PF3D7_0829200 Prohibitin in Plasmodium falciparum

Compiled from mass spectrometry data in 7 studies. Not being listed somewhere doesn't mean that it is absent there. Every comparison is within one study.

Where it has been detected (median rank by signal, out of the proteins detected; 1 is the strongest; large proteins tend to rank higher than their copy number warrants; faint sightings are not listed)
- gametocytes  #180 of 4300 (1 study)
- stage V gametocytes  #280 of 2300 (1 study)
- asexual blood stage (Plasmodium falciparum with Homo sapiens)  #630 of 5900 (1 study)
- cultured cells (Plasmodium falciparum with Homo sapiens)  #490 of 2500 (1 study)
- cultured cells  #640 of 3800 (2 studies, 490 to 780)

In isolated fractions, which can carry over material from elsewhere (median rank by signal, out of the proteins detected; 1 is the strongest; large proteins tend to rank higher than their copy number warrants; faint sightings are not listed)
- gametocytes, 35-45% sucrose fraction  #320 of 1700 (1 study)
- gametocytes, 45-60% sucrose fraction  #450 of 1700 (1 study)

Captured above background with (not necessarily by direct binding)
- histone H4 tail peptide pull-downs from nuclear extract of mixed-stage asexual Plasmodium falciparum 3D7 parasites; H4K5acK8acK12ac peptide vs unmodified peptide: 3.5-fold (n=4)